## CLK1 – Dual specificity protein kinase CLK1 in Homo sapiens [P49759]

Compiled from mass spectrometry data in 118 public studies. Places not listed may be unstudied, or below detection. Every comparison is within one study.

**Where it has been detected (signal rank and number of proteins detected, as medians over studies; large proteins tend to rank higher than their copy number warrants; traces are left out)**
• BLM cells | #2800 of 7700 (1 study)
• NCI-H660 cells | #3300 of 9500 (1 study)
• SK-N-BE(2) cells (Homo sapiens with Human alphaherpesvirus 3) | #2500 of 5600 (1 study)
• MIA PaCa-2 cells | #3100 of 6500 (4 studies, 2300 to 4200)
• SET-2 cells | #3000 of 5900 (1 study)
• A549 cells (Homo sapiens with Influenza A virus) | #3800 of 8800 (2 studies, 3500 to 4100)
• RKO cells | #3400 of 6700 (2 studies, 2800 to 3900)
• neurons | #3200 of 5800 (1 study)
• urothelial cells (Homo sapiens with BK polyomavirus) | #3700 of 7500 (1 study)
• SK-MEL-147 cells | #3900 of 8000 (1 study)
• HT-1080 cells | #3500 of 6500 (2 studies, 1400 to 5700)
• SNU-C5 cells (Homo sapiens with Escherichia coli) | #4200 of 9100 (1 study)
• naive pluripotent stem cells | #2900 of 4300 (1 study)
• double-positive cells | #3400 of 5800 (1 study)
• urothelial cells | #3900 of 7500 (1 study)
• SK-MEL-2 cells | #4000 of 8000 (1 study)
• CD4+ T cells | #3900 of 7700 (1 study)
• D283 Med cells | #4400 of 9600 (1 study)
• memory T cells | #3400 of 5500 (1 study)
• MCF7 cells | #3900 of 7200 (6 studies, 3000 to 5200)
• SW1463 cells | #4200 of 8600 (1 study)
• THP-1 cells | #3600 of 6100 (1 study)
• SW480 cells | #4300 of 8500 (1 study)
• Jurkat cells | #4100 of 7500 (3 studies, 3600 to 4500)
• cerebral organoids | #3300 of 4700 (1 study)
• monocyte-derived macrophages | #3600 of 5700 (1 study)
• U2OS cells | #4200 of 7400 (5 studies, 2900 to 5100)
• OVCAR-8 cells | #4000 of 6600 (1 study)
• SD-1 cells | #3700 of 5700 (1 study)
• SNU-C5 cells | #4300 of 8000 (1 study)
• colorectal cancer organoids | #3900 of 6400 (1 study)
• KG-1a cells | #3800 of 6000 (1 study)
• A431 cells | #4400 of 7900 (1 study)
• HT-29 cells | #4300 of 7500 (1 study)
• GP2d cells | #4100 of 6700 (1 study)
• OCI-Ly1 cells | #4500 of 7900 (1 study)
• HepG2 cells | #4600 of 8200 (4 studies, 3600 to 5600)
• THP-1 macrophages (Homo sapiens with Vaccinia virus) | #4300 of 7200 (1 study)
• Caco-2 cells (Homo sapiens with Severe acute respiratory syndrome coronavirus 2) | #4400 of 7400 (1 study)
• HFFF-TERT fibroblasts (Homo sapiens with Human betaherpesvirus 5) | #4300 of 7000 (2 studies, 4100 to 4600)
• neural progenitor cells | #4000 of 5700 (1 study)
• HEL92.1.7 cells | #4000 of 5800 (1 study)
• induced pluripotent stem cells | #4700 of 7900 (2 studies, 4600 to 4900)
• renal proximal tubular epithelial cells (Homo sapiens with BK polyomavirus) | #4600 of 7500 (1 study)
• NCI-H1975 cells | #4800 of 7900 (1 study)
• Calu-3 cells | #4600 of 7400 (1 study)
• A549 cells | #4800 of 7800 (2 studies, 4200 to 5300)
• CD8+ CAR-T cells | #4300 of 6400 (1 study)
• LPS141 cells | #4400 of 6600 (1 study)
• HEK293 cells | #5000 of 8200 (7 studies, 4500 to 6200)
• 1321N1 cells | #5700 of 11000 (1 study)
• NCI-H2030 cells | #4900 of 7900 (1 study)
• A673 cells | #4400 of 6300 (1 study)
• Caco-2 cells | #4700 of 7100 (2 studies, 4600 to 4700)
• 22Rv1 cells | #4800 of 7300 (1 study)
• articular chondrocytes | #4800 of 7200 (1 study)
• Calu-3 cells (Homo sapiens with Severe acute respiratory syndrome coronavirus 2) | #4800 of 7400 (1 study)
• K562 cells | #4900 of 7600 (2 studies, 4700 to 5100)
• iPSC-derived neural cells | #5200 of 8300 (1 study)
• N/TERT-1 keratinocytes | #4700 of 6900 (1 study)
• renal proximal tubular epithelial cells | #5000 of 7500 (1 study)
• U-87 MG cells | #5100 of 7900 (2 studies, 5100 to 5200)
• RC-K8 cells | #5100 of 7800 (1 study)
• HCT116 cells | #5500 of 9000 (3 studies, 4300 to 7500)
• KBM-7 cells | #5100 of 7500 (1 study)
• T-ALL cells | #5100 of 7500 (1 study)
• lymphoma cell lines | #5600 of 9100 (1 study)
• A375 cells | #5600 of 9000 (1 study)
• SK-MEL-28 cells | #6500 of 11000 (1 study)
• PC-3 cells | #6000 of 9000 (1 study)
• Huh7 cells | #6800 of 10000 (2 studies, 6700 to 6800)
• Merkel cell carcinoma xenograft tumor (Homo sapiens with Mus musculus) | #7000 of 11000 (1 study)
• MDA-MB-468 cells | #7000 of 11000 (1 study)
• embryoid bodies | #6600 of 9500 (1 study)
• LS180 cells | #7300 of 11000 (1 study)

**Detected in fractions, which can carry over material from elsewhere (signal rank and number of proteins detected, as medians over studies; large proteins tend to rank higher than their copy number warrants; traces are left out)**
• RPE1 cells, chromatin | #1200 of 4600 (1 study)

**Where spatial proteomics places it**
• nucleus | NCI-H2009 cells, NCI-H727 cells, HEK293 cells
• nucleus, including speckles | HCC827 cells, NCI-H322 cells

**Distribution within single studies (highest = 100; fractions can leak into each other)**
• thyroid cancer cells 100, upper aerodigestive tract cancer cell lines 96, soft tissue cancer cell lines 76, liver cancer cell lines 68, down to kidney cancer cell lines 39
• SET-2 cells 100, THP-1 cells 71, SD-1 cells 63, KG-1a cells 56, down to MM6 cells 17
• BLM cells 100, MCF7 cells 71, LPS141 cells 57, SK-MEL-147 cells 53, down to K562 cells 29

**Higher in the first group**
• NS1 G184R vs NS1 G184 virus (F103/M106 background), in human A549 cells: quantified only in FM G184R (n=6)
• influenza A virus infection (18 h) vs mock, in human A549 cells: 2.1x (n=3)
• DZNep vs vehicle, mock-infected, in human A549-ACE2 cells: 1.9x (n=4)
• DZNep vs vehicle, SARS-CoV-2 infected, in human A549-ACE2 cells: 1.9x (n=4)
• DZNep vs vehicle, SARS-CoV-2 infected, in primary normal human bronchial epithelial cells (NHBE) grown in culture: 1.5x (n=6)
• alpha variant SARS-CoV-2 (7 days) vs not infected, in human Calu-3 lung adenocarcinoma cells: 1.4x (n=3)
• cortical organoids (IDMA medium) vs undifferentiated iPSCs, in 10-week cortical organoids differentiated from human induced pluripotent stem cells vs human induced pluripotent stem cells (UCLiOO017-A-1 line): quantified only in IDMA organoid (n=3)
• cortical organoids (BrainPhys medium) vs undifferentiated iPSCs, in 10-week cortical organoids differentiated from human induced pluripotent stem cells vs human induced pluripotent stem cells (UCLiOO017-A-1 line): quantified only in BrainPhys organoid (n=3)
• covalent PIN1 inhibitor CL41 vs DMSO, in cultured human cells: 1.8x (n=2)
• covalent PIN1 inhibitor CL71 vs DMSO, in cultured human cells: 1.4x (n=2)
• Torin plus ATR inhibitor vs Torin alone, in cultured human cells (FamC set): 1.3x (n=4)
• Torin plus ATR inhibitor vs Torin alone, in cultured human cells (FamB set): 1.4x (n=4)
• auxin-induced UPF1 depletion (12 h) vs DMSO, in human HCT116 cells with auxin-inducible degron-tagged UPF1: 1.9x (n=3)
• auxin-induced UPF1 depletion (15 h) vs DMSO, in human HCT116 cells with auxin-inducible degron-tagged UPF1: 2x (n=5)
• auxin-induced UPF1 depletion (18 h) vs DMSO, in human HCT116 cells with auxin-inducible degron-tagged UPF1: 2.3x (n=5)
• auxin-induced UPF1 depletion (24 h) vs DMSO, in human HCT116 cells with auxin-inducible degron-tagged UPF1: 3.5x (n=4)
• indisulam (24 h) vs DMSO, in human HCT116 cells: 3.1x (n=6)
• ferric ammonium citrate vs vehicle, in human HEK-293 cells: 1.5x (n=3)
• hypoxia (1% O2, 1 week) vs normoxia (21% O2), in human HEK293 wild-type cells: 1.8x (n=3)
• acetaminophen plus interleukin-6 vs interleukin-6 alone, in human HepG2 hepatoma cells: 2.4x (n=3)
• acetaminophen vs DMSO vehicle, in human HepG2 hepatoma cells: 2.3x (n=3)
• vaccinia virus 12 h vs 18 h mock, in human HFFF-TERT fibroblasts: 2.1x (n=3)
• vaccinia virus 18 h vs 18 h mock, in human HFFF-TERT fibroblasts: 2.9x (n=3)
• MG132 (from 2 h after infection) vs no MG132, in vaccinia virus infection at 12 h, in human HFFF-TERT fibroblasts: 2.3x (n=3)
• elesclomol with CuCl2 vs vehicle (DMSO), in human HT-1080 fibrosarcoma cells: 1.9x (n=3)
• NCGC-6782 (1 µM, 24 h) vs DMSO, in human HT-1080 cells: 28x (n=4)
• DMAG-17 (3 days) vs untreated, in proliferative early-passage human IMR90 lung fibroblasts: 2x (n=3)
• day 7 of neuronal induction vs undifferentiated iPSCs, in human iPSC-derived cells carrying doxycycline-inducible NGN2, cultured feeder-free: quantified only in Day 7 neurons (n=3)
• day 14 of neuronal induction vs undifferentiated iPSCs, in human iPSC-derived cells carrying doxycycline-inducible NGN2, cultured feeder-free: quantified only in Day 14 neurons (n=3)
• day 3 of neuronal differentiation vs undifferentiated iPSCs, in human KOLF2.1J iPSCs differentiated into neurons in culture: 1.6x (n=5)
• day 7 of neuronal differentiation vs undifferentiated iPSCs, in human KOLF2.1J iPSCs differentiated into neurons in culture: 1.6x (n=5)
• day 4 of differentiation vs day 0 iPSCs, in human Ff-I01 iPSCs differentiated into hepatocyte-like cells in 2D culture: 2.9x (n=2)
• day 7 of differentiation vs day 0 iPSCs, in human Ff-I01 iPSCs differentiated into hepatocyte-like cells in 2D culture: 3.2x (n=3)
• day 9 of differentiation vs day 0 iPSCs, in human Ff-I01 iPSCs differentiated into hepatocyte-like cells in 2D culture: 3.3x (n=3)
• day 11 of differentiation vs day 0 iPSCs, in human Ff-I01 iPSCs differentiated into hepatocyte-like cells in 2D culture: 2x (n=3); this study has 3 more such comparisons
• CDS2 knockout vs control sgRNA, in human K562 leukemia cells: 3.1x (n=4)
• differentiation day 1 (24 h) vs proliferating myoblasts (day -1), in immortalized human KM155C25 skeletal muscle satellite cells: 1.6x (n=3)
• compound T (48 h) vs DMSO, in human LNCaP cells: 1.6x (n=3)
• large cell neuroendocrine carcinoma vs adenocarcinoma, in early-stage non-small cell lung cancer tumours: 1.3x (n=10)
• tamoxifen-resistant (TAMR) vs parental, both serum-starved and unstimulated, in human MCF7 breast cancer cells: 2.2x (n=3)
• IFNγ (250 U/ml, 48 h) vs untreated, in human MD55A3 melanoma cells: 7x (n=2)
• palbociclib (24 h) vs DMSO, in human MM.1S multiple myeloma cells: 1.8x (n=2)
• IFN-γ (48 h) vs no IFN-γ, both with negative control siRNA, in human NCI-H1944 lung adenocarcinoma cells: 1.4x (n=3)
• vvDD-IL15 vaccinia virus infection vs mock, in human PANC-1 pancreatic carcinoma cells: 1.3x (n=4)
• vvDD-IL2 vaccinia virus infection vs mock, in human PANC-1 pancreatic carcinoma cells: 1.5x (n=4)
• PRLX-93936 (500 nM, 10 h) vs DMSO, in human PANC-1 pancreatic cancer cells: 2x (n=3)
• 5 uM brequinar (7 days) vs DMSO, in human PaTu-8902 pancreatic cancer cells: 1.7x (n=3)
• 5 uM brequinar (24 h) vs DMSO, in human PaTu-8988T pancreatic cancer cells: 1.6x (n=3)
• JNJ-64619178 plus indisulam (96 h) vs DMSO, in human PSN1 pancreatic cancer cells: 1.9x (n=8)
• VZV infection (48 h) vs uninfected, in human SK-N-BE2 neuroblastoma cells: 4.7x (n=12)
• VZV infection (22 h) vs uninfected, in human SK-N-BE2 neuroblastoma cells: 1.5x (n=4)
• VZV infection (30 h) vs uninfected, in human SK-N-BE2 neuroblastoma cells: 2.1x (n=4)
• DYRK1A inhibitor SM13797 (2 h) vs DMSO, in human THP-1 cells: 2.6x (n=3)
• DYRK1A inhibitor SM13797 (12 h) vs DMSO, in human THP-1 cells: 5.1x (n=3)
• DYRK1A inhibitor SM13797 (24 h) vs DMSO, in human THP-1 cells: 5.3x (n=3)
• MVA infection (4 h) vs mock-infected (4 h), in PMA-differentiated human THP-1 macrophages: 2x (n=2)
• MVA infection (12 h) vs mock-infected (12 h), in PMA-differentiated human THP-1 macrophages: 7.9x (n=2)
• MVA infection with cytosine arabinoside (12 h) vs mock-infected (12 h), in PMA-differentiated human THP-1 macrophages: 8.7x (n=2)
• prostratin vs untreated, in human U1 promonocytic cells latently infected with HIV-1: 1.3x (n=3)
• DON vs untreated, in human U1 promonocytic cells latently infected with HIV-1: 1.4x (n=3)
• DON plus prostratin vs untreated, in human U1 promonocytic cells latently infected with HIV-1: 1.6x (n=3)
• DON vs untreated, in human U937 promonocytic cells: 1.3x (n=3)
• DON plus prostratin vs untreated, in human U937 promonocytic cells: 1.4x (n=3)

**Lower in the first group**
• vemurafenib (24 h) vs untreated, in human A375 melanoma cells: quantified only in untreated (n=3)
• PR8 wild-type influenza A virus infection vs mock, in human A549 cells: 1.9x (n=6)
• EBV infection (2 days) vs uninfected, in primary B cells isolated from human peripheral blood and cultured: 1.5x (n=3)
• EBV infection (4 days) vs uninfected, in primary B cells isolated from human peripheral blood and cultured: 2.3x (n=3)
• EBV infection (7 days) vs uninfected, in primary B cells isolated from human peripheral blood and cultured: 2.4x (n=3)
• EBV infection (14 days) vs uninfected, in primary B cells isolated from human peripheral blood and cultured: 2.4x (n=3)
• EBV infection (28 days) vs uninfected, in primary B cells isolated from human peripheral blood and cultured: 2.2x (n=3)
• day 43 vs day 0 of differentiation, in human cerebral organoids derived from stem cells: 1.6x (n=4)
• 5 µM FRB56 vs untreated, in patient-derived GNS166 glioma stem cells cultured as adherent neural stem cell cultures: 1.7x (n=4)
• gefitinib-resistant HCC827/GR vs parental HCC827, in human HCC827 lung adenocarcinoma cells: quantified only in HCC827 parental (n=3)
• serum starvation (0.01% FBS, 1 day) vs complete medium, in proliferative early-passage human IMR90 lung fibroblasts: 1.7x (n=3)
• replicative senescence vs proliferative cells, in human IMR90 lung fibroblasts: 1.8x (n=4)
• day 4 vs day 0 of neuronal differentiation, in H9 human embryonic stem cells differentiating into induced neurons by NGN2 induction: 1.6x (n=2)
• day 8 vs day 0 of neuronal differentiation, in H9 human embryonic stem cells differentiating into induced neurons by NGN2 induction: 1.6x (n=2)
• day 10 vs day 0 of neuronal differentiation, in H9 human embryonic stem cells differentiating into induced neurons by NGN2 induction: 1.4x (n=2)
• day 12 vs day 0 of neuronal differentiation, in H9 human embryonic stem cells differentiating into induced neurons by NGN2 induction: 1.3x (n=2)
• HSV-1 (MOI 0.1, 5 days) vs mock infection, in human iPSC-derived (KOLF2.1J) neurons differentiated for 21 days: quantified only in mock 5 d (n=3)
• M1 polarization (LPS + IFN-gamma) vs M2 polarization (IL-4 + IL-13), in in vitro polarized macrophages derived from blood monocytes of healthy donors: 4.2x (n=3)
• 4 days vs 0 min of differentiation, in human pluripotent stem cells differentiating into cerebral organoids: 1.9x (n=4)
• 8 days vs 0 min of differentiation, in human pluripotent stem cells differentiating into cerebral organoids: 2x (n=4)
• SW620 vs SW480 cells, in human SW620 colorectal adenocarcinoma cells vs human SW480 colorectal adenocarcinoma cells: 1.4x (n=3)

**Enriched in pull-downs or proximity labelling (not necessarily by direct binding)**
• SpCas9-Flag pull-down vs negative control pull-down, in anti-FLAG pull-downs from human DU145 cells: 3.7x (n=3)
• SRSF7-GFP pull-down vs GFP alone, both with DMSO-free untreated cells, in anti-GFP pull-downs from human MDA-MB-231 cells expressing SRSF7-GFP vs anti-GFP pull-downs from human MDA-MB-231 cells expressing GFP: quantified only in SRSF7-GFP DMSO (n=4)
• 1 µM XO44 probe vs no probe (DMSO only), in XO44 probe pull-downs from human MV4-11 cells: quantified only in Probe only (n=2)

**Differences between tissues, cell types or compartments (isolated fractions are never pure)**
• nucleus vs cytosol, resting cells, in Homo sapiens CD4+ T cells: 8.3x higher (n=3)
• hSYN1::dTomato+ neurons vs SOX2::EGFP+ progenitors at day 90, in Homo sapiens: 1.3x higher (n=3)

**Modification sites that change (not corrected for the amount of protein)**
• S140 phosphorylation (P49759): hypoxia and glucose deprivation vs normoxia and glucose-replete, in human 5637 bladder cancer cells: 5.7x higher (n=3)
• S140 phosphorylation (P49759): Salmonella infection (30 min) vs uninfected, in human HCT116 cells: 1.8x higher (n=3)
• S140 phosphorylation (P49759): Salmonella infection for 2 h vs 30 min, in human HCT116 cells: 1.6x lower (n=3)
• S140 phosphorylation (P49759): activation for 6 h vs unstimulated, in human Jurkat T cells: 2.3x higher (n=3)
• S140 phosphorylation (P49759): activation for 18 h vs unstimulated, in human Jurkat T cells: 1.5x higher (n=3)
• S140 phosphorylation (P49759): palbociclib-resistant vs palbociclib-sensitive, both LTED in oestrogen-deprived medium, in human MCF7 breast cancer cells: 4.4x higher (n=3)
• S140 phosphorylation (P49759): brigatinib (2.5 µM, 24 h) vs untreated, in human OVCAR-8 ovarian cancer cells: 2.9x higher (n=3)
• S140 phosphorylation (P49759): DYRK1B-SFB overexpression (doxycycline, 36 h) vs DYRK1B control line, in human RPE1 epithelial cells: 6x lower (n=2)
• S140 phosphorylation (P49759): LB-100 (4 µM, 12 h) vs untreated, in human SW-480 colorectal adenocarcinoma cells: 1.9x lower (n=4)
• S140 phosphorylation (P49759): 10 µM L41 (72 h) vs untreated, in human U251 glioblastoma cells: 6.2x higher (n=4)
• S140 phosphorylation (P49759): 10 µM ALGERNON (72 h) vs untreated, in human U251 glioblastoma cells: 7.2x higher (n=4)
• S34 phosphorylation (P49759): vvDD-IL2 vaccinia virus infection vs mock, in human PANC-1 pancreatic carcinoma cells: 2x higher (n=4)
• S34 phosphorylation (P49759): 4 days vs 0 min of differentiation, in human pluripotent stem cells differentiating into cerebral organoids: 2.3x lower (n=4)
• S36 phosphorylation (P49759): 4 days vs 0 min of differentiation, in human pluripotent stem cells differentiating into cerebral organoids: 1.9x lower (n=4)
• S36 phosphorylation (P49759): 8 days vs 0 min of differentiation, in human pluripotent stem cells differentiating into cerebral organoids: 2.3x lower (n=4)
• S37 phosphorylation (P49759): vvDD-IL2 vaccinia virus infection vs mock, in human PANC-1 pancreatic carcinoma cells: 2.1x higher (n=4)
• T138 phosphorylation (P49759): hypoxia and glucose deprivation vs normoxia and glucose-replete, in human 5637 bladder cancer cells: 3.1x higher (n=3)
• T138 phosphorylation (P49759): CT45 siRNA vs control siRNA, carboplatin, in human 59M ovarian cancer cells: 3x higher (n=4)
• T138 phosphorylation (P49759): cisplatin for 24 h vs untreated, V5-CT45 cells, in human OVCAR5 ovarian cancer cells: quantified only in CT45 cisplatin 24h (n=4)
• T138 phosphorylation (P49759): 10 µM L41 (72 h) vs untreated, in human U251 glioblastoma cells: 5.5x higher (n=4)
• T138 phosphorylation (P49759): 10 µM ALGERNON (72 h) vs untreated, in human U251 glioblastoma cells: 6.6x higher (n=4)
• T138 and/or S153 phosphorylation (P49759): brigatinib (2.5 µM, 24 h) vs untreated, in human OVCAR-8 ovarian cancer cells: 2x higher (n=3)